Pre-B-cell leukemia transcription factor-interacting protein 1 (I79_008020), Cricetulus griseus [G3HC70]

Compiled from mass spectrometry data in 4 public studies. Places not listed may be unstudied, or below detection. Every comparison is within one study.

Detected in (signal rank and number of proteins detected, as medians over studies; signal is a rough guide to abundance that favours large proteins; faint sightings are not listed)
CHO-K1GS cells: #850 of 4700 (1 study)
CHO-K1 cells: #2000 of 4400 (3 studies, 1400 to 2600)

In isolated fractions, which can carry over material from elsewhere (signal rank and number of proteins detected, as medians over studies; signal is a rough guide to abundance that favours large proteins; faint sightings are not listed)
CHO cells, subcellular fractions pooled: #720 of 4600 (1 study)

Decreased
non-antibody-producing CHO-K1GS cells grown in shake-flask culture | stationary phase (168 h) vs exponential growth phase (96 h) | 2.5x (n=4)